== Afromosin ==

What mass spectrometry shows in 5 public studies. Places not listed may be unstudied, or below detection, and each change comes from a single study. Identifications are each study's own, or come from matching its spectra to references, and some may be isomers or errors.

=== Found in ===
  cecal contents (Mus musculus) | 2 studies
  cecal contents (Mus musculus with Clostridioides difficile) | 1 study
  feces (Mus musculus) | 1 study
  cecum (Mus musculus with Escherichia coli) | 1 study
  cecum (Mus musculus) | 1 study
  stomach contents (Mus musculus) | 1 study
  proximal small intestine contents (Mus musculus) | 1 study
  mid small intestine contents (Mus musculus) | 1 study
  distal small intestine contents (Mus musculus) | 1 study
  colon contents (Mus musculus) | 1 study

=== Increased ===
  cecal content of cefoperazone-treated adult C57BL/6 mice; 30 h after C. difficile challenge vs before challenge: 2.4× (n=7)
  luminal contents of the cecum of C57BL/6 mice; amoxicillin vs vehicle: 5.8× (n=6)